# katA Catalase, Staphylococcus aureus

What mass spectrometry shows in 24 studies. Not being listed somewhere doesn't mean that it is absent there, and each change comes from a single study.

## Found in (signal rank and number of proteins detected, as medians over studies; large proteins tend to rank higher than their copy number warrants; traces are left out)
• cultured cells  #150 of 1400 (19 studies, middle half 74 to 210)

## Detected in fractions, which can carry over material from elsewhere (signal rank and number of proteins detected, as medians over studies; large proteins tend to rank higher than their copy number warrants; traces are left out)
• cultured cells, cytoplasm  #43 of 730 (1 study)
• cultured cells, insoluble fraction  #68 of 600 (1 study)
• cultured cells, culture medium  #110 of 590 (3 studies, 100 to 300)

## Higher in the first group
• crizotinib (0.5x MIC, 1 h) vs untreated — S. aureus Newman cultured in TSB — 2-fold (n=3)
• crizotinib (0.5x MIC, 2 h) vs untreated — S. aureus Newman cultured in TSB — 1.6-fold (n=3)
• A549 cell infection environment vs TSB medium — ciprofloxacin-resistant Staphylococcus aureus (strain NCTC 8325 background) — 1.8-fold (n=3)
• 6 h vs 3 h of growth — cells of Staphylococcus aureus USA300 LAC grown in TSB — 2.2-fold (n=4)
• 16 h vs 3 h of growth — cells of Staphylococcus aureus USA300 LAC grown in TSB — 3.7-fold (n=4)
• cefazolin (16 µg/mL) vs untreated — Staphylococcus aureus USA300 JE2 cultures in BHI broth — 2.3-fold (n=3)
• growth on bovine serum vs growth on BHI — Staphylococcus aureus JE2 (MRSA) cultures grown on agar — 1.8-fold (n=5)

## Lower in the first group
• monensin-resistant mutant 1 vs susceptible parent strain — Staphylococcus aureus USA300 JE2 strains grown in Mueller-Hinton broth — 1.3-fold (n=2)
• monensin-resistant mutant 2 vs susceptible parent strain — Staphylococcus aureus USA300 JE2 strains grown in Mueller-Hinton broth — 1.9-fold (n=2)
• monensin-resistant mutant 3 vs susceptible parent strain — Staphylococcus aureus USA300 JE2 strains grown in Mueller-Hinton broth — 1.5-fold (n=2)
• monensin-resistant mutant 4 vs susceptible parent strain — Staphylococcus aureus USA300 JE2 strains grown in Mueller-Hinton broth — 1.9-fold (n=2)
• 500 µM 2,2-dipyridyl (6 h) vs untreated — Staphylococcus aureus USA300 LAC wild-type cells grown in TSB — 12-fold (n=3)
• TiO2 nanotube surface vs plain 3D-printed titanium surface — Staphylococcus aureus NCTC 8325 bacteria adhered to 3D-printed Ti-6Al-4V ELI surfaces for 8 h — 1.7-fold (n=3)